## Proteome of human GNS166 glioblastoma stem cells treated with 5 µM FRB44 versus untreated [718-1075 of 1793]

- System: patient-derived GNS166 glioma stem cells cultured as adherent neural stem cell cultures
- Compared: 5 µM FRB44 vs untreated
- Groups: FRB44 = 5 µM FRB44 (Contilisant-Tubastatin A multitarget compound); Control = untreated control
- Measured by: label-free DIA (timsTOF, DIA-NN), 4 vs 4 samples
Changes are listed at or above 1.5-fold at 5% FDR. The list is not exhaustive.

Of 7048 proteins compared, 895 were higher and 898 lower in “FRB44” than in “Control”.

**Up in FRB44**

| gene | accession | factor | replicates agreeing | q |
| --- | --- | --- | --- | --- |
| RALA | P11233 | 1.9× | 4/4 | 0.0006 |
| ZC3H15 | Q8WU90 | 1.9× | 4/4 | 0.0003 |
| MTRES1 | Q9P0P8 | 1.9× | 4/4 | 0.004 |
| NECAP2 | Q9NVZ3 | 1.9× | 4/4 | 0.02 |
| CHMP1B | Q7LBR1 | 1.9× | 4/4 | 0.0007 |
| AAGAB | Q6PD74 | 1.9× | 4/4 | 0.01 |
| SPP1 | P10451 | 1.9× | 4/4 | 0.01 |
| MMAA | Q8IVH4 | 1.9× | 4/4 | 0.0008 |
| BLVRB | P30043 | 1.9× | 4/4 | 0.001 |
| FLYWCH2 | Q96CP2 | 1.9× | 4/4 | 0.001 |
| DIPK2A | Q8NDZ4 | 1.9× | 4/4 | 0.0001 |
| MIA3 | Q5JRA6 | 1.9× | 4/4 | 0.0003 |
| NDUFC2 | O95298 | 1.9× | 4/4 | 0.009 |
| RAB11B | Q15907 | 1.9× | 4/4 | 0.006 |
| SESN2 | P58004 | 1.9× | 4/4 | 0.003 |
| PDE6D | O43924 | 1.9× | 4/4 | 0.02 |
| CST3 | P01034 | 1.9× | 4/4 | 0.03 |
| DSTN | P60981 | 1.9× | 4/4 | 0.0005 |
| PACC1 | Q9H813 | 1.9× | 4/4 | 0.0001 |
| PPP2R1B | P30154 | 1.9× | 4/4 | 0.009 |
| NUDT6 | P53370 | 1.9× | 4/4 | 0.006 |
| ERGIC3 | Q9Y282 | 1.9× | 4/4 | 0.004 |
| GGPS1 | O95749 | 1.9× | 4/4 | 0.003 |
| RAB6A | P20340 | 1.9× | 4/4 | 0.002 |
| SGTB | Q96EQ0 | 1.9× | 4/4 | 0.003 |
| PALM2AKAP2 | Q9Y2D5 | 1.9× | 4/4 | 0.003 |
| RAB24 | Q969Q5 | 1.9× | 4/4 | 0.002 |
| NCAM1 | P13591 | 1.9× | 4/4 | 0.001 |
| SEPTIN4 | O43236 | 1.9× | 4/4 | 0.002 |
| SARAF | Q96BY9 | 1.9× | 4/4 | 0.0002 |
| EIF2S1 | P05198 | 1.9× | 4/4 | 0.002 |
| MYO5B | Q9ULV0 | 1.9× | 4/4 | 0.002 |
| TPMT | P51580 | 1.9× | 4/4 | 0.0005 |
| CALR | P27797 | 1.9× | 4/4 | 0.03 |
| ALAD | P13716 | 1.9× | 4/4 | 0.003 |
| MKNK1 | Q9BUB5 | 1.9× | 4/4 | 0.0004 |
| DAD1 | P61803 | 1.9× | 4/4 | 0.007 |
| ENDOD1 | O94919 | 1.9× | 4/4 | 0.0007 |
| HYKK | A2RU49 | 1.9× | 4/4 | 0.03 |
| IQGAP2 | Q13576 | 1.9× | 4/4 | 0.0004 |
| KIF5C | O60282 | 1.9× | 4/4 | 0.0007 |
| ANKZF1 | Q9H8Y5 | 1.9× | 4/4 | 0.0001 |
| SNX6 | Q9UNH7 | 1.9× | 4/4 | 0.0005 |
| MAP2K1 | Q02750 | 1.9× | 4/4 | 0.001 |
| SLC16A1 | P53985 | 1.9× | 4/4 | 6e-05 |
| SV2A | Q7L0J3 | 1.9× | 4/4 | 0.002 |
| TMEM128 | Q5BJH2 | 1.9× | 4/4 | 0.003 |
| ALDH1A1 | P00352 | 1.8× | 4/4 | 0.0002 |
| PDE5A | O76074 | 1.8× | 4/4 | 0.002 |
| KATNB1 | Q9BVA0 | 1.8× | 4/4 | 0.002 |
| PGM2 | Q96G03 | 1.8× | 4/4 | 0.0002 |
| RAB9A | P51151 | 1.8× | 4/4 | 0.004 |
| MCAM | P43121 | 1.8× | 4/4 | 0.001 |
| ZNF483 | Q8TF39 | 1.8× | 3/3 | 0.02 |
| TBCA | O75347 | 1.8× | 4/4 | 0.02 |
| KRAS | P01116 | 1.8× | 4/4 | 0.003 |
| CDV3 | Q9UKY7 | 1.8× | 4/4 | 0.01 |
| RBM34 | P42696 | 1.8× | 4/4 | 0.0008 |
| PAPSS1 | O43252 | 1.8× | 4/4 | 0.0001 |
| HSDL2 | Q6YN16 | 1.8× | 4/4 | 0.0001 |
| PDCD10 | Q9BUL8 | 1.8× | 4/4 | 0.0002 |
| ARMC9 | Q7Z3E5 | 1.8× | 4/4 | 0.02 |
| PIGM | Q9H3S5 | 1.8× | 4/4 | 0.02 |
| LRRC20 | Q8TCA0 | 1.8× | 4/4 | 0.002 |
| CHKA | P35790 | 1.8× | 4/4 | 0.002 |
| ARFIP1 | P53367 | 1.8× | 4/4 | 0.0003 |
| CNKSR2 | Q8WXI2 | 1.8× | 4/4 | 0.001 |
| ASNS | P08243 | 1.8× | 4/4 | 0.0001 |
| CDC42EP3 | Q9UKI2 | 1.8× | 4/4 | 0.002 |
| SEC22B | O75396 | 1.8× | 4/4 | 0.0002 |
| COX17 | Q14061 | 1.8× | 4/4 | 0.05 |
| ATOX1 | O00244 | 1.8× | 4/4 | 0.008 |
| SNX29 | Q8TEQ0 | 1.8× | 4/4 | 0.05 |
| KRI1 | Q8N9T8 | 1.8× | 4/4 | 0.007 |
| JUP | P14923 | 1.8× | 4/4 | 0.0001 |
| APBA1 | Q02410 | 1.8× | 4/4 | 0.005 |
| PAWR | Q96IZ0 | 1.8× | 4/4 | 0.01 |
| APEH | P13798 | 1.8× | 4/4 | 0.008 |
| VTI1A | Q96AJ9 | 1.8× | 4/4 | 0.006 |
| SPIN4 | Q56A73 | 1.8× | 4/4 | 0.002 |
| QNG1 | Q5T6V5 | 1.8× | 4/4 | 0.0008 |
| ANK2 | Q01484 | 1.8× | 4/4 | 0.002 |
| HABP4 | Q5JVS0 | 1.8× | 4/4 | 0.005 |
| ITGA5 | P08648 | 1.8× | 4/4 | 0.003 |
| LRBA | P50851 | 1.8× | 4/4 | 0.0004 |
| PCSK1N | Q9UHG2 | 1.8× | 4/4 | 0.005 |
| RGS10 | O43665 | 1.8× | 4/4 | 0.003 |
| HSPA4L | O95757 | 1.8× | 4/4 | 0.002 |
| AKR1A1 | P14550 | 1.8× | 4/4 | 0.01 |
| BDH2 | Q9BUT1 | 1.8× | 4/4 | 0.004 |
| NEBL | O76041 | 1.8× | 4/4 | 0.008 |
| BCAM | P50895 | 1.8× | 4/4 | 0.0004 |
| OTUD3 | Q5T2D3 | 1.8× | 4/4 | 0.002 |
| RAB1A | P62820 | 1.8× | 4/4 | 0.001 |
| IMPA1 | P29218 | 1.8× | 4/4 | 0.008 |
| ACAD9 | Q9H845 | 1.8× | 4/4 | 0.004 |
| MORF4L2 | Q15014 | 1.8× | 4/4 | 0.002 |
| ARF1 | P84077 | 1.8× | 4/4 | 0.006 |
| ANXA2 | P07355 | 1.8× | 4/4 | 0.0004 |
| DNAJB11 | Q9UBS4 | 1.8× | 4/4 | 0.0006 |
| CLMN | Q96JQ2 | 1.8× | 4/4 | 0.0006 |
| COQ8A | Q8NI60 | 1.8× | 4/4 | 0.002 |
| PCYOX1 | Q9UHG3 | 1.8× | 4/4 | 0.0007 |
| SEC22A | Q96IW7 | 1.8× | 4/4 | 0.0005 |
| REEP1 | Q9H902 | 1.8× | 4/4 | 0.006 |
| OTUD6B | Q8N6M0 | 1.8× | 4/4 | 0.0001 |
| ALDOC | P09972 | 1.8× | 4/4 | 0.005 |
| SNAP29 | O95721 | 1.8× | 4/4 | 0.03 |
| AMPH | P49418 | 1.8× | 4/4 | 0.002 |
| ATP11A | P98196 | 1.8× | 4/4 | 0.02 |
| FUCA1 | P04066 | 1.8× | 4/4 | 0.01 |
| EIF5A2 | Q9GZV4 | 1.8× | 4/4 | 0.02 |
| CMC1 | Q7Z7K0 | 1.8× | 4/4 | 0.01 |
| TBC1D24 | Q9ULP9 | 1.8× | 4/4 | 0.0003 |
| EIF4B | P23588 | 1.8× | 4/4 | 0.03 |
| VPS13A | Q96RL7 | 1.8× | 4/4 | 0.0005 |
| ATP6V1A | P38606 | 1.8× | 4/4 | 0.003 |
| TRAM2 | Q15035 | 1.8× | 4/4 | 0.02 |
| LARP6 | Q9BRS8 | 1.8× | 4/4 | 0.009 |
| RPS27 | P42677 | 1.8× | 4/4 | 0.03 |
| RRAS2 | P62070 | 1.8× | 4/4 | 0.005 |
| SLC35F6 | Q8N357 | 1.8× | 4/4 | 0.0008 |
| COTL1 | Q14019 | 1.8× | 4/4 | 0.003 |
| PPP1R21 | Q6ZMI0 | 1.8× | 4/4 | 0.0006 |
| STK4 | Q13043 | 1.8× | 4/4 | 0.006 |
| SLC38A10 | Q9HBR0 | 1.8× | 4/4 | 0.0003 |
| AKAP13 | Q12802 | 1.8× | 4/4 | 0.0001 |
| UNC93B1 | Q9H1C4 | 1.8× | 4/4 | 0.0004 |
| PEDS1 | A5PLL7 | 1.8× | 4/4 | 0.01 |
| NUB1 | Q9Y5A7 | 1.8× | 4/4 | 0.0002 |
| SEPTIN7 | Q16181 | 1.8× | 4/4 | 0.003 |
| TMEM126B | Q8IUX1 | 1.7× | 4/4 | 0.003 |
| OXNAD1 | Q96HP4 | 1.7× | 4/4 | 0.007 |
| ARHGAP26 | Q9UNA1 | 1.7× | 4/4 | 0.0009 |
| RAB3D | O95716 | 1.7× | 4/4 | 0.0009 |
| ROCK2 | O75116 | 1.7× | 4/4 | 0.0003 |
| TMEM30A | Q9NV96 | 1.7× | 4/4 | 0.0003 |
| GSKIP | Q9P0R6 | 1.7× | 4/4 | 0.02 |
| SWAP70 | Q9UH65 | 1.7× | 4/4 | 0.0008 |
| GABARAPL1 | Q9H0R8 | 1.7× | 4/4 | 0.003 |
| POLR1F | Q3B726 | 1.7× | 4/4 | 0.0009 |
| ENOPH1 | Q9UHY7 | 1.7× | 4/4 | 0.01 |
| CD58 | P19256 | 1.7× | 4/4 | 0.005 |
| SHTN1 | A0MZ66 | 1.7× | 4/4 | 0.003 |
| RBM8A | Q9Y5S9 | 1.7× | 4/4 | 0.04 |
| FAM50A | Q14320 | 1.7× | 4/4 | 0.0005 |
| ACSF2 | Q96CM8 | 1.7× | 4/4 | 0.002 |
| RWDD4 | Q6NW29 | 1.7× | 4/4 | 0.01 |
| RANBP6 | O60518 | 1.7× | 4/4 | 0.0003 |
| YIF1B | Q5BJH7 | 1.7× | 4/4 | 0.0006 |
| CACYBP | Q9HB71 | 1.7× | 4/4 | 0.002 |
| AHNAK2 | Q8IVF2 | 1.7× | 4/4 | 0.002 |
| ABCF1 | Q8NE71 | 1.7× | 4/4 | 0.002 |
| USP12 | O75317 | 1.7× | 4/4 | 0.02 |
| RBMS2 | Q15434 | 1.7× | 4/4 | 0.002 |
| CPOX | P36551 | 1.7× | 4/4 | 0.0002 |
| NPTN | Q9Y639 | 1.7× | 4/4 | 0.0003 |
| ATP8A1 | Q9Y2Q0 | 1.7× | 4/4 | 0.003 |
| FMN2 | Q9NZ56 | 1.7× | 4/4 | 0.001 |
| AHR | P35869 | 1.7× | 4/4 | 0.006 |
| ATG5 | Q9H1Y0 | 1.7× | 4/4 | 0.009 |
| TEX30 | Q5JUR7 | 1.7× | 4/4 | 0.003 |
| BLVRA | P53004 | 1.7× | 4/4 | 0.003 |
| MOSPD2 | Q8NHP6 | 1.7× | 4/4 | 0.0003 |
| TSPAN6 | O43657 | 1.7× | 4/4 | 0.001 |
| PRMT9 | Q6P2P2 | 1.7× | 4/4 | 0.02 |
| WASH3P/WASH2P | C4AMC7 | 1.7× | 4/4 | 0.04 |
| YKT6 | O15498 | 1.7× | 4/4 | 0.0009 |
| RNF170 | Q96K19 | 1.7× | 4/4 | 0.005 |
| WFS1 | O76024 | 1.7× | 4/4 | 0.0003 |
| GNB1L | Q9BYB4 | 1.7× | 4/4 | 0.0001 |
| MYH9 | P35579 | 1.7× | 4/4 | 0.003 |
| CCDC134 | Q9H6E4 | 1.7× | 4/4 | 0.003 |
| TMED9 | Q9BVK6 | 1.7× | 4/4 | 0.008 |
| ATG16L1 | Q676U5 | 1.7× | 4/4 | 0.005 |
| PGRMC2 | O15173 | 1.7× | 4/4 | 0.01 |
| KIDINS220 | Q9ULH0 | 1.7× | 4/4 | 0.0002 |
| PPL | O60437 | 1.7× | 4/4 | 0.001 |
| ATP6V1E1 | P36543 | 1.7× | 4/4 | 0.008 |

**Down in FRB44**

| gene | accession | factor | replicates agreeing | q |
| --- | --- | --- | --- | --- |
| GLE1 | Q53GS7 | 2× | 4/4 | 0.005 |
| SNX33 | Q8WV41 | 2× | 4/4 | 0.01 |
| KAT8 | Q9H7Z6 | 2× | 4/4 | 0.0006 |
| RAD54L2 | Q9Y4B4 | 2× | 4/4 | 0.0006 |
| DNAJB2 | P25686 | 2× | 4/4 | 0.0006 |
| KDM4B | O94953 | 2× | 4/4 | 0.01 |
| ATAD5 | Q96QE3 | 2× | 4/4 | 0.01 |
| FGD1 | P98174 | 1.9× | 3/3 | 0.002 |
| ELF2 | Q15723 | 1.9× | 4/4 | 0.01 |
| SMARCD2 | Q92925 | 1.9× | 4/4 | 0.0007 |
| INO80E | Q8NBZ0 | 1.9× | 4/4 | 0.001 |
| PTGFRN | Q9P2B2 | 1.9× | 4/4 | 5e-05 |
| MIX23 | Q4VC31 | 1.9× | 4/4 | 0.01 |
| ASB3 | Q9Y575 | 1.9× | 4/4 | 0.002 |
| TRIP13 | Q15645 | 1.9× | 4/4 | 6e-05 |
| PTTG1/PTTG2 | O95997 | 1.9× | 4/4 | 0.008 |
| WDR76 | Q9H967 | 1.9× | 4/4 | 0.0003 |
| NOL7 | Q9UMY1 | 1.9× | 4/4 | 0.01 |
| SHROOM3 | Q8TF72 | 1.9× | 4/4 | 0.009 |
| COBLL1 | Q53SF7 | 1.9× | 4/4 | 0.01 |
| LIX1L | Q8IVB5 | 1.9× | 3/3 | 0.04 |
| APOBEC3B | Q9UH17 | 1.9× | 4/4 | 0.0003 |
| PSMB10 | P40306 | 1.9× | 4/4 | 0.002 |
| SPC25 | Q9HBM1 | 1.9× | 4/4 | 0.0001 |
| CYP27A1 | Q02318 | 1.9× | 4/4 | 0.002 |
| APBB2 | Q92870 | 1.9× | 4/4 | 0.002 |
| LRRC8D | Q7L1W4 | 1.9× | 4/4 | 0.0005 |
| NAV2 | Q8IVL1 | 1.9× | 4/4 | 0.0007 |
| NCAPG | Q9BPX3 | 1.9× | 4/4 | 0.0002 |
| ASF1B | Q9NVP2 | 1.9× | 4/4 | 0.005 |
| MSL2 | Q9HCI7 | 1.9× | 4/4 | 0.002 |
| TIMELESS | Q9UNS1 | 1.9× | 4/4 | 0.0006 |
| CHEK1 | O14757 | 1.9× | 4/4 | 0.0004 |
| ACSF3 | Q4G176 | 1.9× | 4/4 | 0.003 |
| ZC3H4 | Q9UPT8 | 1.9× | 4/4 | 0.0006 |
| SLC5A6 | Q9Y289 | 1.9× | 4/4 | 0.0004 |
| ITGA3 | P26006 | 1.9× | 4/4 | 8e-05 |
| MDP1 | Q86V88 | 1.9× | 4/4 | 0.0009 |
| STK11IP | Q8N1F8 | 1.9× | 4/4 | 0.0009 |
| DGCR8 | Q8WYQ5 | 1.9× | 4/4 | 0.004 |
| CIZ1 | Q9ULV3 | 1.9× | 4/4 | 0.003 |
| EPHA2 | P29317 | 1.9× | 4/4 | 9e-05 |
| METTL9 | Q9H1A3 | 1.9× | 4/4 | 0.002 |
| MFHAS1 | Q9Y4C4 | 1.9× | 4/4 | 0.02 |
| CDK13 | Q14004 | 1.9× | 4/4 | 0.002 |
| PTPRF | P10586 | 1.9× | 4/4 | 0.006 |
| UBE2S | Q16763 | 1.9× | 4/4 | 0.0002 |
| CUL4A | Q13619 | 1.9× | 4/4 | 0.0003 |
| CES2 | O00748 | 1.9× | 4/4 | 0.002 |
| SCAF8 | Q9UPN6 | 1.9× | 4/4 | 0.0006 |
| TMEM59 | Q9BXS4 | 1.9× | 4/4 | 0.007 |
| TTC7B | Q86TV6 | 1.9× | 4/4 | 0.01 |
| CCDC137 | Q6PK04 | 1.9× | 4/4 | 0.003 |
| SP2 | Q02086 | 1.9× | 4/4 | 0.02 |
| TMEM163 | Q8TC26 | 1.9× | 4/4 | 0.03 |
| CDCA3 | Q99618 | 1.9× | 2/2 | 0.02 |
| RBCK1 | Q9BYM8 | 1.9× | 4/4 | 0.03 |
| KLHL4 | Q9C0H6 | 1.9× | 4/4 | 0.0001 |
| THY1 | P04216 | 1.9× | 4/4 | 0.01 |
| SNX21 | Q969T3 | 1.9× | 4/4 | 0.0007 |
| IGFBP7 | Q16270 | 1.9× | 4/4 | 0.0002 |
| EHMT2 | Q96KQ7 | 1.9× | 4/4 | 0.0002 |
| FAU | P62861 | 1.9× | 4/4 | 0.02 |
| PSMG3 | Q9BT73 | 1.9× | 4/4 | 0.02 |
| ZNF318 | Q5VUA4 | 1.9× | 4/4 | 0.0008 |
| KIF4A | O95239 | 1.9× | 4/4 | 0.0002 |
| CCDC14 | Q49A88 | 1.9× | 4/4 | 0.005 |
| SPOUT1 | Q5T280 | 1.9× | 4/4 | 0.008 |
| WBP4 | O75554 | 1.9× | 4/4 | 0.0003 |
| CENPM | Q9NSP4 | 1.9× | 4/4 | 0.005 |
| COMMD8 | Q9NX08 | 1.9× | 4/4 | 0.0006 |
| ITPA | Q9BY32 | 1.9× | 4/4 | 0.002 |
| DPH7 | Q9BTV6 | 1.9× | 4/4 | 0.002 |
| TMEM129 | A0AVI4 | 1.9× | 4/4 | 0.03 |
| ASPM | Q8IZT6 | 1.9× | 4/4 | 0.003 |
| NCOA6 | Q14686 | 1.8× | 4/4 | 0.003 |
| RPL39/RPL39P5 | P62891 | 1.8× | 4/4 | 0.01 |
| PEX12 | O00623 | 1.8× | 4/4 | 0.03 |
| UBE2L6 | O14933 | 1.8× | 4/4 | 0.008 |
| PLEKHS1 | Q5SXH7 | 1.8× | 3/3 | 0.002 |
| PLP2 | Q04941 | 1.8× | 4/4 | 0.003 |
| PTPN9 | P43378 | 1.8× | 4/4 | 0.0005 |
| GTF3C5 | Q9Y5Q8 | 1.8× | 4/4 | 0.0002 |
| KANK1 | Q14678 | 1.8× | 4/4 | 0.01 |
| GPM6A | P51674 | 1.8× | 4/4 | 0.001 |
| SP1 | P08047 | 1.8× | 4/4 | 0.01 |
| MCRS1 | Q96EZ8 | 1.8× | 2/2 | 0.03 |
| PKNOX1 | P55347 | 1.8× | 4/4 | 0.004 |
| ITCH | Q96J02 | 1.8× | 4/4 | 0.0002 |
| CENPU | Q71F23 | 1.8× | 4/4 | 0.005 |
| DDX49 | Q9Y6V7 | 1.8× | 4/4 | 0.003 |
| TMEM248 | Q9NWD8 | 1.8× | 3/3 | 0.008 |
| SOD3 | P08294 | 1.8× | 4/4 | 0.0006 |
| ZNF579 | Q8NAF0 | 1.8× | 4/4 | 0.003 |
| SALL2 | Q9Y467 | 1.8× | 4/4 | 0.02 |
| RBM33 | Q96EV2 | 1.8× | 4/4 | 0.01 |
| ZNF768 | Q9H5H4 | 1.8× | 4/4 | 0.01 |
| MNAT1 | P51948 | 1.8× | 4/4 | 0.008 |
| USF2 | Q15853 | 1.8× | 4/4 | 0.005 |
| WDR33 | Q9C0J8 | 1.8× | 4/4 | 0.002 |
| ECPAS | Q5VYK3 | 1.8× | 4/4 | 0.0005 |
| DLG5 | Q8TDM6 | 1.8× | 4/4 | 0.002 |
| ZNF22 | P17026 | 1.8× | 4/4 | 0.04 |
| DDX56 | Q9NY93 | 1.8× | 4/4 | 0.008 |
| MED30 | Q96HR3 | 1.8× | 4/4 | 0.0003 |
| GPCPD1 | Q9NPB8 | 1.8× | 4/4 | 0.003 |
| ORC6 | Q9Y5N6 | 1.8× | 4/4 | 0.001 |
| TRUB2 | O95900 | 1.8× | 4/4 | 0.002 |
| DHRS4 | Q9BTZ2 | 1.8× | 4/4 | 0.009 |
| TOP3B | O95985 | 1.8× | 4/4 | 0.002 |
| HIRIP3 | Q9BW71 | 1.8× | 4/4 | 0.0005 |
| U2AF1 | Q01081 | 1.8× | 4/4 | 0.001 |
| AIFM2 | Q9BRQ8 | 1.8× | 4/4 | 0.002 |
| SOX9 | P48436 | 1.8× | 4/4 | 0.003 |
| GPATCH4 | Q5T3I0 | 1.8× | 4/4 | 0.005 |
| POLE | Q07864 | 1.8× | 4/4 | 0.002 |
| TSC22D4 | Q9Y3Q8 | 1.8× | 4/4 | 0.01 |
| DENND4B | O75064 | 1.8× | 3/3 | 0.008 |
| UBTF | P17480 | 1.8× | 4/4 | 0.0003 |
| QSOX2 | Q6ZRP7 | 1.8× | 4/4 | 0.004 |
| FAM193A | P78312 | 1.8× | 4/4 | 0.008 |
| POLDIP3 | Q9BY77 | 1.8× | 4/4 | 0.0005 |
| MRPS18C | Q9Y3D5 | 1.8× | 4/4 | 0.01 |
| ATP9A | O75110 | 1.8× | 4/4 | 0.0005 |
| MTA1 | Q13330 | 1.8× | 4/4 | 0.0006 |
| WIZ | O95785 | 1.8× | 4/4 | 0.0007 |
| CHMP3 | Q9Y3E7 | 1.8× | 4/4 | 0.0004 |
| PRCC | Q92733 | 1.8× | 4/4 | 0.001 |
| ARAP3 | Q8WWN8 | 1.8× | 4/4 | 0.003 |
| NCAPG2 | Q86XI2 | 1.8× | 4/4 | 0.0009 |
| SRRM2 | Q9UQ35 | 1.8× | 4/4 | 0.003 |
| HMGA1 | P17096 | 1.8× | 4/4 | 0.03 |
| COQ9 | O75208 | 1.8× | 4/4 | 0.001 |
| ATAD2 | Q6PL18 | 1.8× | 4/4 | 0.0001 |
| IFI35 | P80217 | 1.8× | 4/4 | 0.003 |
| FIS1 | Q9Y3D6 | 1.8× | 4/4 | 0.0003 |
| PCGF2 | P35227 | 1.8× | 4/4 | 0.04 |
| EIF4ENIF1 | Q9NRA8 | 1.8× | 4/4 | 0.009 |
| WDR62 | O43379 | 1.8× | 4/4 | 0.0004 |
| ARID2 | Q68CP9 | 1.8× | 4/4 | 0.0003 |
| RBM42 | Q9BTD8 | 1.8× | 4/4 | 0.003 |
| ARID1B | Q8NFD5 | 1.8× | 4/4 | 0.0004 |
| KNSTRN | Q9Y448 | 1.8× | 2/2 | 0.004 |
| SMYD5 | Q6GMV2 | 1.8× | 4/4 | 0.01 |
| SMG9 | Q9H0W8 | 1.8× | 4/4 | 0.0005 |
| PARP14 | Q460N5 | 1.8× | 4/4 | 0.0009 |
| LIG1 | P18858 | 1.8× | 4/4 | 0.0009 |
| UBAP1 | Q9NZ09 | 1.8× | 4/4 | 0.0008 |
| KIF14 | Q15058 | 1.8× | 4/4 | 0.0008 |
| MAN2A2 | P49641 | 1.8× | 3/3 | 0.001 |
| POMGNT1 | Q8WZA1 | 1.8× | 4/4 | 0.001 |
| PEX10 | O60683 | 1.8× | 4/4 | 0.02 |
| ASXL2 | Q76L83 | 1.8× | 4/4 | 0.003 |
| PDE1C | Q14123 | 1.8× | 4/4 | 0.002 |
| PAFAH1B2 | P68402 | 1.8× | 4/4 | 0.003 |
| ZCCHC3 | Q9NUD5 | 1.8× | 4/4 | 0.003 |
| MT-ND5 | P03915 | 1.8× | 4/4 | 0.005 |
| PPP1CB | P62140 | 1.8× | 4/4 | 0.001 |
| B2M | P61769 | 1.8× | 4/4 | 0.04 |
| BPNT2 | Q9NX62 | 1.8× | 4/4 | 0.0005 |
| LRP8 | Q14114 | 1.8× | 4/4 | 0.0002 |
| H3C1/H3-3A/H3-4/… | P68431 | 1.8× | 4/4 | 0.002 |
| MND1 | Q9BWT6 | 1.8× | 4/4 | 0.007 |
| LGALS8 | O00214 | 1.8× | 4/4 | 0.0002 |
| CTDSPL | O15194 | 1.8× | 4/4 | 0.004 |
| CEP250 | Q9BV73 | 1.8× | 4/4 | 0.004 |
| HSP90AB2P | Q58FF8 | 1.8× | 4/4 | 0.04 |
| NCAPH | Q15003 | 1.8× | 4/4 | 0.0006 |
| SLC25A33 | Q9BSK2 | 1.8× | 4/4 | 0.006 |
| TARBP1 | Q13395 | 1.8× | 4/4 | 0.01 |
| TRAF4 | Q9BUZ4 | 1.8× | 4/4 | 0.02 |
| NUDT19 | A8MXV4 | 1.8× | 4/4 | 0.004 |
| KIF18B | Q86Y91 | 1.8× | 2/2 | 0.007 |
| UBE2L3 | P68036 | 1.8× | 4/4 | 0.01 |
| ANKRD54 | Q6NXT1 | 1.8× | 4/4 | 0.01 |
| DALRD3 | Q5D0E6 | 1.8× | 4/4 | 0.01 |
| PTOV1 | Q86YD1 | 1.8× | 4/4 | 0.01 |
| EOGT | Q5NDL2 | 1.8× | 4/4 | 0.02 |
| AMOTL2 | Q9Y2J4 | 1.8× | 4/4 | 0.004 |